**Homo sapiens Chromodomain-helicase-DNA-binding protein 6 (CHD6)**

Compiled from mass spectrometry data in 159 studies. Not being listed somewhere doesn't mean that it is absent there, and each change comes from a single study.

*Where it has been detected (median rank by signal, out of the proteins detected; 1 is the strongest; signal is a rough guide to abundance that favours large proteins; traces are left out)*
• trophectoderm-like cells — no. 790 of 8600 (1 study)
• skin-derived mast cells — no. 600 of 4100 (1 study)
• D283 Med cells — no. 1300 of 9600 (1 study)
• RC-K8 cells — no. 1800 of 7800 (1 study)
• MO3.13 cells — no. 820 of 1300 (1 study)
• embryoid bodies — no. 2600 of 9500 (1 study)
• VCaP cells — no. 2300 of 7100 (1 study)
• T-ALL cells — no. 2500 of 7500 (1 study)
• BT-20 cells — no. 2600 of 8100 (1 study)
• lentoid bodies — no. 2900 of 8700 (1 study)
• HFFF-TERT fibroblasts (Homo sapiens with human cytomegalovirus) — no. 2400 of 5800 (1 study)
• KCNR cells — no. 3100 of 8700 (1 study)
• prostate cancer cells — no. 3500 of 9600 (1 study)
• hCMEC/D3 cells — no. 2000 of 3200 (1 study)
• Panc 10.05 cells — no. 2700 of 5500 (1 study)
• iPSC-derived neural cells — no. 3300 of 8300 (1 study)
• MAST109 cells — no. 3500 of 8700 (1 study)
• MCF7 and T47D cells — no. 3300 of 7400 (1 study)
• Mast97 cells — no. 3600 of 8700 (1 study)
• Ishikawa cells — no. 3100 of 6800 (1 study)
• differentiated neurons — no. 2200 of 3200 (1 study)
• K029A cells — no. 3200 of 6600 (1 study)
• CD34+ hematopoietic stem/progenitor cells — no. 3300 of 7000 (1 study)
• VL-17A cells — no. 3100 of 6100 (1 study)
• SEM cells — no. 3600 of 8100 (1 study)
• 451Lu cells — no. 2500 of 4000 (1 study)
• KBM-7 cells — no. 3500 of 7500 (1 study)
• SH-SY5Y cells — no. 3800 of 8700 (5 studies, 1800 to 5700)
• NALM-6 cells — no. 3800 of 8100 (1 study)
• NCI-H660 cells — no. 4100 of 9500 (1 study)
• U937 cells — no. 3400 of 6400 (1 study)
• MCF7 cells — no. 3600 of 6900 (11 studies, middle half 2700 to 3900)
• A375 cells — no. 3900 of 8100 (3 studies, 160 to 6000)
• U1 cells (Homo sapiens with Human immunodeficiency virus 1) — no. 3500 of 6400 (1 study)
• cardiac organoids — no. 3600 of 6600 (1 study)
• iPSC-derived neuronal cells — no. 3900 of 7600 (1 study)
• HaCaT cells — no. 3700 of 6600 (1 study)
• Merkel cell carcinoma xenograft tumor (Homo sapiens with Mus musculus) — no. 4700 of 11000 (1 study)
• OVCAR-8 cells — no. 3700 of 6600 (1 study)
• germinal vesicle oocytes — no. 3600 of 6000 (1 study)
• fibroblasts — no. 4000 of 7300 (1 study)
• HEK293T cells — no. 3900 of 7000 (7 studies, 1800 to 6900)
• mesenchymal stem cells — no. 3900 of 6900 (2 studies, 3700 to 4100)
• fibroblasts (Homo sapiens with Murine respirovirus) — no. 4000 of 7300 (1 study)
• Calu-3 cells (Homo sapiens with Severe acute respiratory syndrome coronavirus 2) — no. 4100 of 7400 (1 study)
• colorectal cancer organoids — no. 3800 of 6400 (1 study)
• A549 cells — no. 4100 of 7500 (3 studies, 2900 to 4200)
• U2OS cells — no. 3900 of 6700 (1 study)
• hESC-derived organoids — no. 4100 of 7200 (1 study)
• HFFF-TERT fibroblasts (Homo sapiens with Human betaherpesvirus 5) — no. 4300 of 7800 (1 study)
• COR-L24 cells — no. 4500 of 8500 (1 study)
• HaCaT cells (Homo sapiens with Human alphaherpesvirus 1) — no. 4000 of 6600 (1 study)
• MDA-MB-468 cells — no. 5200 of 11000 (1 study)
• glioma stem cells — no. 4700 of 8500 (2 studies, 4600 to 4800)
• TIG-3 cells — no. 4200 of 6700 (1 study)
• induced pluripotent stem cells — no. 4500 of 7900 (6 studies, 2900 to 5400)
• ARPE-19 cells — no. 4700 of 8300 (1 study)
• MEL202 R625G-DEG cells — no. 4600 of 7900 (1 study)
• T47D cells — no. 3900 of 5600 (1 study)
• embryonic stem cells — no. 5000 of 9300 (2 studies, 4400 to 5700)
• A549 cells (Homo sapiens with Influenza A virus) — no. 4900 of 8800 (2 studies, 4500 to 5400)
• cultured breast cell line — no. 4400 of 6900 (1 study)
• foreskin fibroblasts — no. 5100 of 9000 (1 study)
• MDA-MB-231 cells — no. 4300 of 6300 (2 studies, 3900 to 4700)
• HFFF-TERT fibroblasts — no. 4500 of 6900 (2 studies, 4000 to 5000)
• Flp-In T-REx 293 cells — no. 4900 of 8300 (1 study)
• HFFF-TERT fibroblasts (Homo sapiens with Vaccinia virus) — no. 4600 of 6900 (2 studies, 4100 to 5000)
• LS180 cells — no. 5700 of 11000 (1 study)
• LNCaP cells — no. 4800 of 7600 (2 studies, 4000 to 5600)
• HCT116 cells — no. 5200 of 8800 (2 studies, 4400 to 5900)
• LM2 cells — no. 4800 of 7400 (1 study)
• SK-MEL-28 cells — no. 5800 of 11000 (1 study)
• cancer cell lines — no. 4800 of 7300 (1 study)
• Huh7 cells — no. 5800 of 11000 (1 study)
• NCI-H929 cells — no. 5200 of 8500 (1 study)
• osteosarcoma cells — no. 4700 of 7100 (1 study)
• KYSE-270 cells — no. 5100 of 8300 (1 study)
• OVCAR-3 cells — no. 4900 of 7300 (1 study)
• mammary xenograft tumor (Homo sapiens with Mus musculus) — no. 5100 of 8100 (1 study)
• HepG2 cells — no. 5100 of 7800 (5 studies, 2800 to 5300)
• giant cell tumor of bone cells — no. 4900 of 7000 (1 study)
• TT cells — no. 5200 of 8100 (1 study)
• 1321N1 cells — no. 6100 of 11000 (1 study)
• HMC3 cells — no. 5300 of 8200 (1 study)
• OCI-Ly1 cells — no. 5200 of 7900 (1 study)
• Calu-3 cells — no. 5000 of 7400 (1 study)
• BT-549 cells — no. 5000 of 7200 (2 studies, 4800 to 5200)
• PANC-1 cells — no. 5400 of 8400 (1 study)
• HT-1080 cells — no. 5600 of 8900 (1 study)
• HEK293 cells — no. 5200 of 7600 (4 studies, 2100 to 6100)
• JJN-3 cells — no. 5600 of 8400 (1 study)
• HAP1 cells — no. 5600 of 8300 (2 studies, 5000 to 6200)
• SNU-C5 cells (Homo sapiens with Escherichia coli) — no. 5900 of 9100 (1 study)
• SNU-C5 cells — no. 5500 of 8000 (1 study)
• iPSC-derived cardiomyocytes — no. 6800 of 11000 (1 study)
• PC-3 cells — no. 6200 of 9000 (1 study)

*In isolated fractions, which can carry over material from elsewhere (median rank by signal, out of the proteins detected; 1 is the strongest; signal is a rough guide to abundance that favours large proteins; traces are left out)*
• blood plasma, depleted of abundant proteins — no. 720 of 2600 (2 studies, 550 to 890)
• Huh7 cells, nucleus — no. 940 of 4200 (1 study)
• HEK293T cells, REEP5-positive ER membrane vesicles — no. 1000 of 3700 (1 study)

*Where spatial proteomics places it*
• nucleus — NCI-H1568 cells, NCI-H1975 cells, NCI-H2009 cells, NCI-H727 cells, Flp-In 293 cells, HEK293 cells, U2OS cells, iNeurons
• high-density nucleosol, including ribosome — HCC827 cells, MCF7 cells, NCI-H322 cells, U251 cells

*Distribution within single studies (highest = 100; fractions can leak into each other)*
• MCF7 cells 100, LCC2 cells 98, HCC1569 cells 89, HCC1937 cells 53, down to HCC1187 cells 42
• HCC1419 cells 100, MCF7 cells 91, BT-20 cells 60, HCC38 cells 53, down to T47D cells 41
• SK-MEL-1 cells 100, SK-MEL-3 cells 99, A375 cells 70, RPMI-7951 cells 67, down to G-361 cells 46
• RPMI-8402 cells 100, MOLT-3 cells 89, P12-ICHIKAWA cells 87, CCRF-CEM cells 85, down to TANOUE cells 39
• COR-L24 cells 100, KYSE-270 cells 56, TT cells 50, SU.86.86 cells 29
• U2OS cells 100, HEK293T cells 78, HCT116 cells 72, RPE1 cells 57
• Panc 10.05 cells 100, SW1990 cells 16, MIA PaCa-2 cells 7
• T47D cells mitochondria 100, MCF-12F cells mitochondria 13, MDA-MB-231 cells mitochondria 4
• fractions of HEK293T cells: REEP5-positive ER membrane vesicles 100, microsomes 43, whole 32
• fractions of HEK293T cells: whole 100, microsomes 79, SEC61b-positive ER membrane vesicles 53

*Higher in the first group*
• MG132 (from 2 h after infection) vs no MG132, in vaccinia virus infection at 12 h, in human HFFF-TERT fibroblasts: 1.8-fold (n=3)
• Ngn2-induced neurons (18 days) vs hiPSCs, in human hiPSC-derived Ngn2-induced neurons vs human hiPSCs: 2.3-fold (n=2)
• day 7 of differentiation vs day 0 iPSCs, in human Ff-I01 iPSCs differentiated into hepatocyte-like cells in 2D culture: 1.6-fold (n=3)
• day 9 of differentiation vs day 0 iPSCs, in human Ff-I01 iPSCs differentiated into hepatocyte-like cells in 2D culture: 2.1-fold (n=3)
• day 11 of differentiation vs day 0 iPSCs, in human Ff-I01 iPSCs differentiated into hepatocyte-like cells in 2D culture: 1.8-fold (n=3)
• day 13 of differentiation vs day 0 iPSCs, in human Ff-I01 iPSCs differentiated into hepatocyte-like cells in 2D culture: 1.5-fold (n=3)
• lymphocyte-rich hepatocellular carcinoma vs adjacent normal tissue, in formalin-fixed paraffin-embedded liver tissue from patients with hepatocellular carcinoma: 1.7-fold (n=13)
• 10 nM R1881 vs ethanol vehicle, in human LNCaP cells grown in charcoal-stripped serum medium: 1.6-fold (n=3)
• large cell neuroendocrine carcinoma vs adenocarcinoma, in early-stage non-small cell lung cancer tumours: 1.8-fold (n=10)
• STARD7 shRNA knockdown vs control shRNA, in human MCF7 breast cancer cells: 1.6-fold (n=3)
• CD44 siRNA knockdown vs control, in human MDA-MB-468 breast cancer cells: 3.5-fold (n=3)

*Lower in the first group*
• influenza A virus infection (18 h) vs mock, in human A549 cells: 1.6-fold (n=3)
• SARS-CoV-2 infection (24 h) vs uninfected, in human A549-ACE2 cells: 1.5-fold (n=2)
• hESC-macrophage engraftment vs no macrophages, day 3, in engineered cardiac microtissues from human embryonic stem cell-derived cardiomyocytes and fibroblasts: 1.5-fold (n=7)
• cortical organoids (IDMA medium) vs undifferentiated iPSCs, in 10-week cortical organoids differentiated from human induced pluripotent stem cells vs human induced pluripotent stem cells (UCLiOO017-A-1 line): quantified only in iPSC (n=3)
• covalent PIN1 inhibitor CL41 vs DMSO, in cultured human cells: 1.3-fold (n=2)
• BRG1 knockout after 8 months vs early time point, in human HCT116 colorectal cancer cells: 1.5-fold (n=2)
• CB039 (24 h) vs DMSO, in human HCT-116 colon cancer cells: 1.6-fold (n=4)
• CB093 (24 h) vs DMSO, in human HCT-116 colon cancer cells: 1.5-fold (n=4)
• BI03058451 (1 µM, 24 h) vs DMSO, in human HEK293 cells: 1.4-fold (n=3)
• cycloheximide (100 µg/ml, 24 h) vs DMSO, in human HEK293 cells: 1.4-fold (n=3)
• DMAC1 knockout vs wild type, in human HEK293T cells: 1.8-fold (n=3)
• NDUFB10 knockout vs wild type, in human HEK293T cells: 1.8-fold (n=3)
• day 8 vs day 0 of neuronal differentiation, in H9 human embryonic stem cells differentiating into induced neurons by NGN2 induction: 1.4-fold (n=2)
• iPSC-derived endothelial cells (day 21) vs undifferentiated iPSCs, in human iPSC-derived endothelial cells vs human induced pluripotent stem cells: 3.4-fold (n=3)
• day 10 of neuronal differentiation vs undifferentiated iPSCs, in human KOLF2.1J iPSCs differentiated into neurons in culture: 1.5-fold (n=5)
• day 14 of neuronal differentiation vs undifferentiated iPSCs, in human KOLF2.1J iPSCs differentiated into neurons in culture: 2.5-fold (n=5)
• day 21 of neuronal differentiation vs undifferentiated iPSCs, in human KOLF2.1J iPSCs differentiated into neurons in culture: 1.9-fold (n=5)
• day 28 of neuronal differentiation vs undifferentiated iPSCs, in human KOLF2.1J iPSCs differentiated into neurons in culture: 2.3-fold (n=5)
• H1N1 (MOI 5, 5 days) vs mock infection, in human iPSC-derived (KOLF2.1J) neurons differentiated for 21 days: 2-fold (n=3)
• chronic BRAF-inhibitor resistant vs parental, both DMSO-treated, in human K029A melanoma cells: 1.4-fold (n=3)
• compound T (48 h) vs DMSO, in human LNCaP cells: 2.3-fold (n=3)
• palbociclib (7 days) vs DMSO, serum-free medium for the last 24 h, in human MDA-MB-231 breast cancer cells: 1.3-fold (n=3)
• wheldone (1 µM, 24 h) vs DMSO, in human OVCAR3 ovarian cancer cells: 1.5-fold (n=3)
• differentiation for 10 days vs undifferentiated, wild type, in human SH-SY5Y neuroblastoma cells: 1.5-fold (n=3)
• day 60 vs day 40, in intact dorsal forebrain-enriched telencephalic organoids grown from human H9 embryonic stem cells: 1.4-fold (n=3)
• H2O2 (60 min) vs untreated, in chromatin fraction of human U2OS cells: 1.6-fold (n=4)

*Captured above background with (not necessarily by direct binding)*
• BRD9-TurboID vs mCherry-TurboID control, in streptavidin pull-downs of biotinylated proteins from human A549 cells expressing BRD9-TurboID vs streptavidin pull-downs of biotinylated proteins from human A549 cells expressing mCherry-TurboID: 20-fold (n=3)
• PLK1-3HA pull-down vs control pull-down, in anti-HA pull-downs from human cultured cells arrested in mitosis with nocodazole and treated with BI-2536: quantified only in PLK1-3HA (n=6)
• RING1B pull-down vs IgG control, quiescent cells, in anti-RING1B pull-downs from human fibroblasts vs anti-IgG pull-downs from human fibroblasts: quantified only in Quiescent RING1B (n=3)
• BirA*-GR pull-down vs BirA* alone, both with dexamethasone, in BioID streptavidin pull-downs of BirA*-GR from human Flp-In T-REx 293 cells vs streptavidin pull-downs of BirA* control from human Flp-In T-REx 293 cells: quantified only in GR Dex (n=2)
• BirA*-LSD1 pull-down vs BirA*-NLS, in streptavidin pull-downs from human HEK293T cells transiently expressing BirA* fusion proteins: 2.4-fold (n=3)
• BirA*-CoREST1 pull-down vs BirA*-NLS, in streptavidin pull-downs from human HEK293T cells transiently expressing BirA* fusion proteins: 2.2-fold (n=3)
• BirA*-PHF21A pull-down vs BirA*-NLS, in streptavidin pull-downs from human HEK293T cells transiently expressing BirA* fusion proteins: 4.3-fold (n=3)
• N-terminal BirA-PAX3-FOXO1 proximity labelling vs BirA alone, in streptavidin pull-downs of biotinylated proteins from human HEK293T cells: quantified only in N-BirA PAX3-FOXO1 (n=4)
• ZBTB11-GFP pull-down vs GFP alone, in anti-GFP chromatin pull-downs from human HEK293T cells with doxycycline-induced GFP-tagged protein: quantified only in ZBTB11-GFP (n=2)
• GFP-TRIB3 C-terminal deletion pull-down vs GFP alone, in anti-GFP pull-downs from human HEK293T cells transiently expressing GFP-fusion proteins: quantified only in TRIB3 dC (n=3)
• PSMA4-BirA* pull-down vs BirA* alone, in streptavidin pull-downs from human HEK293T (Flp-In T-REx 293) cells with tetracycline-induced expression of the biotin ligase BirA*, grown with biotin: 3.6-fold (n=4)
• MAFG miniTurbo pull-down (DMSO) vs NLS-miniTurbo control, in streptavidin pull-downs of biotinylated proteins from human HEK293T cells expressing miniTurbo fusions: 120-fold (n=2)
• ZNF746 miniTurbo pull-down (DMSO) vs NLS-miniTurbo control, in streptavidin pull-downs of biotinylated proteins from human HEK293T cells expressing miniTurbo fusions: quantified only in ZNF746 DMSO (n=3)
• CHD6-HA pull-down vs IgG control, in anti-HA pull-downs from nuclear lysates of human HEK293T cells: quantified only in CHD6-HA (n=3)
• MBD3-3xFLAG pull-down vs untagged control pull-down, in anti-FLAG pull-downs from nuclear extract of human induced pluripotent stem cells: quantified only in MBD3-FLAG (n=3)
• H3K9me3-targeted ProtA-Turbo vs IgG-targeted control, in streptavidin pull-downs after antibody-targeted ProtA-Turbo biotinylation in human MCF7 cells: 2.3-fold (n=3)
• ERα-Flag BAR without doxycycline vs with doxycycline (ERα-Flag silenced), in anti-Flag BAR pull-downs from human MCF7-Tet-Off cells with inducible ERα-Flag: 4.9-fold (n=3)
• IRF9-TurboID vs TurboID-GFP, both with IFN-α2 for 20 min, in streptavidin pull-downs of biotinylated proteins from human MRC-5/hTERT lung fibroblasts expressing TurboID fusions: quantified only in IRF9 20 min (n=3)
• IRF9-TurboID vs TurboID-GFP, both with IFN-α2 for 120 min, in streptavidin pull-downs of biotinylated proteins from human MRC-5/hTERT lung fibroblasts expressing TurboID fusions: quantified only in IRF9 120 min (n=3)
• TYK2-TurboID vs TurboID-GFP-NES, no IFN-α2, in streptavidin pull-downs of biotinylated proteins from human MRC-5/hTERT lung fibroblasts expressing TurboID fusions: quantified only in TYK2 0 min (n=3)
• TYK2-TurboID vs TurboID-GFP-NES, both with IFN-α2 for 20 min, in streptavidin pull-downs of biotinylated proteins from human MRC-5/hTERT lung fibroblasts expressing TurboID fusions: quantified only in TYK2 20 min (n=3)
• TYK2-TurboID vs TurboID-GFP-NES, both with IFN-α2 for 120 min, in streptavidin pull-downs of biotinylated proteins from human MRC-5/hTERT lung fibroblasts expressing TurboID fusions: quantified only in TYK2 120 min (n=3)
• C/EBPα p42-BirA vs BirA alone, in neutravidin pull-downs of biotinylated proteins from human NB4 cells expressing BirA ligase: 5.3-fold (n=8)
• C/EBPα p30-BirA vs BirA alone, in neutravidin pull-downs of biotinylated proteins from human NB4 cells expressing BirA ligase: 5.6-fold (n=4)
• myc-BirA*-TLE1 proximity labelling vs myc-BirA* alone, in streptavidin pull-downs from human U2OS cells expressing myc-BirA* constructs: quantified only in TLE1 bait (n=2)
• SUMO2/3 pull-down vs IgG control pull-down, vehicle-treated, in RIME chromatin pull-downs from human VCaP cells: quantified only in SUMO DMSO vehicle (n=3)

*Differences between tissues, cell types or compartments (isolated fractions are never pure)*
• nucleus vs cytosol, resting cells, in Homo sapiens CD4+ T cells: 3.4-fold higher (n=3)
• microsomes vs cell lysate, in human HEK293T cells expressing cleavable epitope-tagged SEC61b: 1.3-fold lower (n=3)

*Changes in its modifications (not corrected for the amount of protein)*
• S1174 phosphorylation (Q8TD26): 10% serum (10 min) vs untreated, in human HaCaT cells: 3-fold lower (n=4)
• S13 phosphorylation (Q8TD26): 10% serum (10 min) vs untreated, in human HaCaT cells: 38-fold higher (n=4)
• S1839 phosphorylation (Q8TD26): 30 min anti-IgM stimulation vs unstimulated, both with DMSO solvent, in human BL-2 Burkitt lymphoma cells: 1.5-fold higher (n=2)
• S1839 phosphorylation (Q8TD26): 10% serum (10 min) vs untreated, in human cardiac myocytes (HCM) in culture: 14-fold higher (n=4)
• S1839 phosphorylation (Q8TD26): 10% serum (10 min) vs untreated, in human DLD-1 cells: 4.4-fold higher (n=4)
• S1839 phosphorylation (Q8TD26): vvDD-IL2 vaccinia virus infection vs mock, in human PANC-1 pancreatic carcinoma cells: 1.4-fold higher (n=4)
• S1839 phosphorylation (Q8TD26): SCF (8 min) vs untreated, in human skin-derived mast cells cultured from skin: quantified only in SCF 8 min (n=3)
• S2680 phosphorylation (Q8TD26): 10% serum (10 min) vs untreated, in human BT-474 cells: 13-fold lower (n=4)
• S36 phosphorylation (Q8TD26): cisplatin for 24 h vs untreated, V5 control cells, in human OVCAR5 ovarian cancer cells: 1.9-fold higher (n=4)
• T1923 phosphorylation (Q8TD26): 10% serum (10 min) vs untreated, in human cardiac myocytes (HCM) in culture: 14-fold higher (n=4)
• T1923 phosphorylation (Q8TD26): 10% serum (10 min) vs untreated, in human DLD-1 cells: 8.7-fold higher (n=4)
• T1923 phosphorylation (Q8TD26): 10% serum (10 min) vs untreated, in human ML-1 cells: 9.8-fold higher (n=4)